Chaetomium thermophilum 60S ribosomal protein l9-like protein (CTHT_0009740)

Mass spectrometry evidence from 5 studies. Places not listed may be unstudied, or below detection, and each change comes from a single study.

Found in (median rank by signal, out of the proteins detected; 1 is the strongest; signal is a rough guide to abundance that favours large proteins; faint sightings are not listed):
* cultured cells — no. 71 of 5000 (1 study)
* mycelium — no. 290 of 3700 (1 study)

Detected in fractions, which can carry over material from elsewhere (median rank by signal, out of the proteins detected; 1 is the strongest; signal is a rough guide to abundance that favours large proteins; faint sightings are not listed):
* cultured cells, high-molecular-weight SEC fractions — no. 72 of 3000 (1 study)

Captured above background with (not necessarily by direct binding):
* IgG-Sepharose TAP pull-outs from mycelium of Chaetomium thermophilum | Naa15 pull-down vs untagged wild-type control | 5× (n=3)
* ribosome-pellet fraction of anti-FLAG pull-downs from Chaetomium thermophilum membranes | SND3-TwinStrep/CCDC47-FLAG pull-down vs wild-type control pull-down, both in the ribosome-pellet fraction | 2× (n=4)